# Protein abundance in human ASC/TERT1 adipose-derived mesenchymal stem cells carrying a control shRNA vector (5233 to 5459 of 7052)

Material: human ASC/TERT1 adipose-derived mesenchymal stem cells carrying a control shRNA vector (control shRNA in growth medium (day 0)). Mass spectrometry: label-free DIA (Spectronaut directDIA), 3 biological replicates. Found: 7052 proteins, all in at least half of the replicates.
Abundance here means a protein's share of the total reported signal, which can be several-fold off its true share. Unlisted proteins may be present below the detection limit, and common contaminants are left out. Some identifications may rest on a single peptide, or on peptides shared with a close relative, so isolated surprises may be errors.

Mitochondrial carnitine/acylcarnitine carrier protein (SLC25A20): 6.2 ppm; Pumilio homolog 2 (PUM2): 6.2 ppm; RB1-inducible coiled-coil protein 1 (RB1CC1): 6.2 ppm; DDB1- and CUL4-associated factor 11 (DCAF11): 6.2 ppm; Protein AAR2 homolog (AAR2): 6.2 ppm; Small integral membrane protein 29 (SMIM29): 6.2 ppm; Diacylglycerol lipase-beta (DAGLB): 6.2 ppm, found in 2 of 3; DNA polymerase delta subunit 4 (POLD4): 6.2 ppm; Methanethiol oxidase (SELENBP1): 6.2 ppm; DENN domain-containing protein 5B (DENND5B): 6.2 ppm; Gamma-tubulin complex component 6 (TUBGCP6): 6.2 ppm; Actin-binding protein WASF3 (WASF3): 6.2 ppm; Nucleolar protein 9 (NOP9): 6.2 ppm; DDB1- and CUL4-associated factor 7 (DCAF7): 6.2 ppm; AP-1 complex subunit sigma-1A (AP1S1): 6.2 ppm; Beta-1-syntrophin (SNTB1): 6.2 ppm; Serine/threonine-protein kinase Nek3 (NEK3): 6.2 ppm; Anaphase-promoting complex subunit 16 (ANAPC16): 6.2 ppm; Glycerol-3-phosphate acyltransferase 3 (GPAT3): 6.2 ppm; SURP and G-patch domain-containing protein 1 (SUGP1): 6.2 ppm; Ankyrin-2 (ANK2): 6.2 ppm; PHD finger protein 23 (PHF23): 6.2 ppm; 5-cytosine rRNA methyltransferase NSUN4 (NSUN4): 6.1 ppm; RNA ligase 1 (RLIG1): 6.1 ppm; Testis-expressed protein 10 (TEX10): 6.1 ppm; Phosphorylase b kinase regulatory subunit alpha, liver isoform (PHKA2): 6.1 ppm; Large ribosomal subunit protein mL40 (MRPL40): 6.1 ppm; Sickle tail protein homolog (KIAA1217): 6.1 ppm; Holocytochrome c-type synthase (HCCS): 6.1 ppm; ADP-ribosylation factor-like protein 15 (ARL15): 6.1 ppm.
GDP-Man:Man(3)GlcNAc(2)-PP-Dol alpha-1,2-mannosyltransferase (ALG11): 6.1 ppm; FUN14 domain-containing protein 2 (FUNDC2): 6.1 ppm; Surfeit locus protein 1 (SURF1): 6.1 ppm; Frizzled-6 (FZD6): 6.1 ppm; Zinc finger protein 280C (ZNF280C): 6.1 ppm; Semaphorin-7A (SEMA7A): 6.1 ppm; Adenylyltransferase and sulfurtransferase MOCS3 (MOCS3): 6.1 ppm; Non-structural maintenance of chromosomes element 1 homolog (NSMCE1): 6.1 ppm; High mobility group protein 20A (HMG20A): 6.1 ppm; Rootletin (CROCC): 6.1 ppm; Ribosomal protein S6 kinase beta-2 (RPS6KB2): 6.1 ppm; Protein SPT2 homolog (SPTY2D1): 6.1 ppm; Adenylosuccinate synthetase isozyme 1 (ADSS1): 6.1 ppm; E3 ubiquitin-protein ligase RBX1 (RBX1): 6 ppm; Snurportin-1 (SNUPN): 6 ppm; Carbohydrate sulfotransferase 14 (CHST14): 6 ppm; Ras-related protein Rab-31 (RAB31): 6 ppm; Cytosolic arginine sensor for mTORC1 subunit 1 (CASTOR1): 6 ppm; Dimethyladenosine transferase 2, mitochondrial (TFB2M): 6 ppm; Threonylcarbamoyl-AMP synthase (YRDC): 6 ppm; E3 ubiquitin-protein ligase BRE1B (RNF40): 6 ppm; SRSF protein kinase 2 (SRPK2): 6 ppm; Transmembrane protein 120A (TMEM120A): 6 ppm; Immunoglobulin superfamily member 8 (IGSF8): 6 ppm; Peroxisomal carnitine O-octanoyltransferase (CROT): 6 ppm; Nucleosome-remodeling factor subunit BPTF (BPTF): 6 ppm; General transcription factor 3C polypeptide 1 (GTF3C1): 6 ppm; Neuralized-like protein 4 (NEURL4): 6 ppm; Inhibitor of nuclear factor kappa-B kinase subunit alpha (CHUK): 6 ppm; Mediator of RNA polymerase II transcription subunit 15 (MED15): 6 ppm.
Autophagy-related protein 101 (ATG101): 6 ppm; Dual specificity mitogen-activated protein kinase kinase 7 (MAP2K7): 6 ppm; SWI/SNF-related matrix-associated actin-dependent regulator of chromatin subfamily A-like protein 1 (SMARCAL1): 6 ppm; Proliferation marker protein Ki-67 (MKI67): 6 ppm; Small integral membrane protein 13 (SMIM13): 6 ppm, found in 2 of 3; Bifunctional arginine demethylase and lysyl-hydroxylase JMJD6 (JMJD6): 6 ppm; CDK-activating kinase assembly factor MAT1 (MNAT1): 6 ppm; Elongator complex protein 4 (ELP4): 6 ppm; Protein NATD1 (NATD1): 6 ppm, found in 2 of 3; Dual specificity mitogen-activated protein kinase kinase 5 (MAP2K5): 6 ppm; Polyribonucleotide 5'-hydroxyl-kinase Clp1 (CLP1): 6 ppm; Low-density lipoprotein receptor-related protein 1B (LRP1B): 6 ppm; Calpain-7 (CAPN7): 6 ppm; Mediator of DNA damage checkpoint protein 1 (MDC1): 6 ppm; NLR family member X1 (NLRX1): 6 ppm; Semaphorin-3A (SEMA3A): 5.9 ppm, found in 2 of 3; Pseudouridylate synthase RPUSD2 (RPUSD2): 5.9 ppm; Cytochrome c oxidase assembly protein COX11, mitochondrial (COX11): 5.9 ppm; RNA-binding protein 33 (RBM33): 5.9 ppm; Methenyltetrahydrofolate synthase domain-containing protein (MTHFSD): 5.9 ppm; Glioma pathogenesis-related protein 1 (GLIPR1): 5.9 ppm; Beta-1,4-galactosyltransferase 7 (B4GALT7): 5.9 ppm; G-protein coupled receptor-associated protein LMBRD2 (LMBRD2): 5.9 ppm; Intraflagellar transport protein 172 homolog (IFT172): 5.9 ppm; Novel acetylcholine receptor chaperone (TMEM35A): 5.9 ppm; Cytosolic arginine sensor for mTORC1 subunit 2 (CASTOR2): 5.9 ppm; Leucine-rich repeat and WD repeat-containing protein 1 (LRWD1): 5.9 ppm; tRNA (guanine(10)-N(2))-methyltransferase TRMT11 (TRMT11): 5.9 ppm; Histone-lysine N-methyltransferase SETMAR (SETMAR): 5.9 ppm; Breakpoint cluster region protein (BCR): 5.9 ppm.
Periphilin-1 (PPHLN1): 5.9 ppm; Tumor necrosis factor receptor superfamily member 12A (TNFRSF12A): 5.9 ppm; Mitogen-activated protein kinase 12 (MAPK12): 5.9 ppm; Exopolyphosphatase PRUNE1 (PRUNE1): 5.9 ppm; DnaJ homolog subfamily C member 25 (DNAJC25): 5.9 ppm, found in 2 of 3; Speckle targeted PIP5K1A-regulated poly(A) polymerase (TUT1): 5.9 ppm; Epithelial membrane protein 3 (EMP3): 5.9 ppm; Regulator of MON1-CCZ1 complex (RMC1): 5.9 ppm; U3 small nucleolar RNA-associated protein 25 homolog (UTP25): 5.9 ppm; Serine protease HTRA1 (HTRA1): 5.9 ppm; NADH dehydrogenase [ubiquinone] 1 alpha subcomplex assembly factor 8 (NDUFAF8): 5.9 ppm; Major centromere autoantigen B (CENPB): 5.9 ppm; CUE domain-containing protein 1 (CUEDC1): 5.9 ppm; Cyclin-T1 (CCNT1): 5.9 ppm; Frizzled-10 (FZD10): 5.9 ppm, found in 2 of 3; U3 small nucleolar ribonucleoprotein protein IMP4 (IMP4): 5.9 ppm, found in 2 of 3; Protein yippee-like 5 (YPEL5): 5.8 ppm; Large neutral amino acids transporter small subunit 3 (SLC43A1): 5.8 ppm; Receptor-type tyrosine-protein phosphatase kappa (PTPRK): 5.8 ppm; Inhibitor of growth protein 1 (ING1): 5.8 ppm; Protein phosphatase 1 regulatory subunit 42 (PPP1R42): 5.8 ppm; Rhotekin (RTKN): 5.8 ppm; F-box/LRR-repeat protein 18 (FBXL18): 5.8 ppm; Atlastin-2 (ATL2): 5.8 ppm; Tyrosine-protein kinase Fer (FER): 5.8 ppm; Zinc finger protein 148 (ZNF148): 5.8 ppm; Ubiquitin-conjugating enzyme E2 D2 (UBE2D2): 5.8 ppm, found in 2 of 3; Tetratricopeptide repeat protein 5 (TTC5): 5.8 ppm; Casein kinase I isoform epsilon (CSNK1E): 5.8 ppm; Programmed cell death 1 ligand 2 (PDCD1LG2): 5.8 ppm.
Olfactomedin-like protein 2A (OLFML2A): 5.8 ppm; Uncharacterized protein C1orf21 (C1orf21): 5.8 ppm; Large ribosomal subunit protein mL52 (MRPL52): 5.8 ppm; Protein Smaug homolog 2 (SAMD4B): 5.8 ppm; Large ribosomal subunit protein mL54 (MRPL54): 5.8 ppm; rRNA-processing protein UTP23 homolog (UTP23): 5.8 ppm; DNA dC->dU-editing enzyme APOBEC-3G (APOBEC3G): 5.8 ppm; Protein FAM234B (FAM234B): 5.8 ppm; Mucin-19 (MUC19): 5.8 ppm; E3 ubiquitin-protein ligase listerin (LTN1): 5.8 ppm; Creatine kinase B-type (CKB): 5.8 ppm; DNA-directed RNA polymerase I subunit RPA2 (POLR1B): 5.8 ppm; Protein Wnt-5a (WNT5A): 5.8 ppm; Uncharacterized protein FAM241A (FAM241A): 5.8 ppm; UDP-N-acetylglucosamine transferase subunit ALG13 (ALG13): 5.7 ppm; Single-minded homolog 2 (SIM2): 5.7 ppm; Sesquipedalian-2 (PHETA2): 5.7 ppm; Lysine-specific demethylase 9 (RSBN1): 5.7 ppm; Vacuolar ATPase assembly protein VMA12 (VMA12): 5.7 ppm; Protein KHNYN (KHNYN): 5.7 ppm; Cyclin-D1-binding protein 1 (CCNDBP1): 5.7 ppm; Replication termination factor 2 (RTF2): 5.7 ppm; Mediator of RNA polymerase II transcription subunit 23 (MED23): 5.7 ppm; NACHT, LRR and PYD domains-containing protein 5 (NLRP5): 5.7 ppm; Golgin-45 (BLZF1): 5.7 ppm; Myotubularin-related protein 12 (MTMR12): 5.7 ppm; Deoxycytidine kinase (DCK): 5.7 ppm; Pre-mRNA-splicing factor CWC22 homolog (CWC22): 5.7 ppm; Kinase D-interacting substrate of 220 kDa (KIDINS220): 5.7 ppm; Amine oxidase [flavin-containing] A (MAOA): 5.7 ppm.
Probable ATP-dependent RNA helicase DDX52 (DDX52): 5.7 ppm; rRNA methyltransferase 3, mitochondrial (MRM3): 5.7 ppm; Mitochondrial ornithine transporter 1 (SLC25A15): 5.7 ppm; Coiled-coil domain-containing protein 71L (CCDC71L): 5.7 ppm; Myocyte-specific enhancer factor 2D (MEF2D): 5.7 ppm; Ubiquitin-like protein 3 (UBL3): 5.7 ppm; PHD finger protein 14 (PHF14): 5.7 ppm; Alpha-ketoglutarate-dependent dioxygenase alkB homolog 4 (ALKBH4): 5.7 ppm; Protein spire homolog 1 (SPIRE1): 5.7 ppm; PI-PLC X domain-containing protein 3 (PLCXD3): 5.7 ppm; NF-kappa-B-activating protein (NKAP): 5.7 ppm; H(+)/Cl(-) exchange transporter 5 (CLCN5): 5.7 ppm, found in 2 of 3; Integrin alpha-11 (ITGA11): 5.7 ppm; Upstream stimulatory factor 1 (USF1): 5.7 ppm, found in 2 of 3; Folliculin (FLCN): 5.6 ppm; BRCA1-associated protein (BRAP): 5.6 ppm; Low density lipoprotein receptor adapter protein 1 (LDLRAP1): 5.6 ppm; CD9 antigen (CD9): 5.6 ppm; Disks large-associated protein 4 (DLGAP4): 5.6 ppm; Matrix-remodeling-associated protein 5 (MXRA5): 5.6 ppm, found in 2 of 3; RAB6A-GEF complex partner protein 2 (RGP1): 5.6 ppm; Uncharacterized protein C15orf39 (C15orf39): 5.6 ppm; Metastasis-associated protein MTA3 (MTA3): 5.6 ppm; Band 4.1-like protein 5 (EPB41L5): 5.6 ppm; ATP-dependent RNA helicase DHX8 (DHX8): 5.6 ppm; Calcium-binding and coiled-coil domain-containing protein 2 (CALCOCO2): 5.6 ppm; Acyl-coenzyme A thioesterase THEM4 (THEM4): 5.6 ppm; Endoribonuclease Dicer (DICER1): 5.6 ppm; IQ motif and SEC7 domain-containing protein 1 (IQSEC1): 5.6 ppm; PAN2-PAN3 deadenylation complex subunit PAN3 (PAN3): 5.6 ppm.
Roquin-1 (RC3H1): 5.6 ppm; Reticulon-2 (RTN2): 5.6 ppm; Autophagy-related protein 13 (ATG13): 5.6 ppm; PH and SEC7 domain-containing protein 3 (PSD3): 5.6 ppm; Palmitoyltransferase ZDHHC13 (ZDHHC13): 5.6 ppm; TBC1 domain family member 2A (TBC1D2): 5.6 ppm; Leukocyte receptor cluster member 9 (LENG9): 5.6 ppm; Protein KRI1 homolog (KRI1): 5.6 ppm; Glutathione S-transferase C-terminal domain-containing protein (GSTCD): 5.6 ppm; rRNA methyltransferase 1, mitochondrial (MRM1): 5.6 ppm; TBC domain-containing protein kinase-like protein (TBCK): 5.6 ppm; HEAT repeat-containing protein 5A (HEATR5A): 5.6 ppm; Tyrosine-protein kinase Fyn (FYN): 5.6 ppm; E3 ubiquitin-protein ligase rififylin (RFFL): 5.6 ppm; Glycerophosphocholine phosphodiesterase GPCPD1 (GPCPD1): 5.6 ppm; Ubiquitin carboxyl-terminal hydrolase 32 (USP32): 5.5 ppm; Calcium load-activated calcium channel (TMCO1): 5.5 ppm; E3 ubiquitin-protein ligase UBR3 (UBR3): 5.5 ppm; PAX3- and PAX7-binding protein 1 (PAXBP1): 5.5 ppm; Zinc finger CCCH domain-containing protein 11A (ZC3H11A): 5.5 ppm; Ras-related protein Rab-43 (RAB43): 5.5 ppm, found in 2 of 3; Transmembrane protein 135 (TMEM135): 5.5 ppm; Succinate dehydrogenase assembly factor 2, mitochondrial (SDHAF2): 5.5 ppm; Histone PARylation factor 1 (HPF1): 5.5 ppm; Uracil phosphoribosyltransferase homolog (UPRT): 5.5 ppm; Calcium uptake protein 1, mitochondrial (MICU1): 5.5 ppm; Solute carrier family 15 member 4 (SLC15A4): 5.5 ppm; Nitric oxide-associated protein 1 (NOA1): 5.5 ppm; Thymocyte selection-associated high mobility group box protein TOX (TOX): 5.5 ppm; Complex III assembly factor LYRM7 (LYRM7): 5.5 ppm.
GH3 domain-containing protein (GHDC): 5.5 ppm; Anaphase-promoting complex subunit 4 (ANAPC4): 5.5 ppm; WD repeat-containing protein 47 (WDR47): 5.5 ppm; Transcription factor Jun (JUN): 5.5 ppm; Sideroflexin-4 (SFXN4): 5.5 ppm; Multivesicular body subunit 12A (MVB12A): 5.5 ppm; High mobility group nucleosome-binding domain-containing protein 4 (HMGN4): 5.5 ppm; Testis-specific Y-encoded-like protein 1 (TSPYL1): 5.5 ppm; Protein mono-ADP-ribosyltransferase PARP14 (PARP14): 5.5 ppm; RISC-loading complex subunit TARBP2 (TARBP2): 5.5 ppm; E3 ubiquitin-protein ligase MIB1 (MIB1): 5.5 ppm; Tetratricopeptide repeat protein 7B (TTC7B): 5.5 ppm; Dihydrofolate reductase 2, mitochondrial (DHFR2): 5.5 ppm; Ankyrin repeat and EF-hand domain-containing protein 1 (ANKEF1): 5.5 ppm; Long-chain fatty acid transport protein 4 (SLC27A4): 5.5 ppm; Pleckstrin homology-like domain family A member 3 (PHLDA3): 5.5 ppm; TATA-binding protein-associated factor 172 (BTAF1): 5.5 ppm.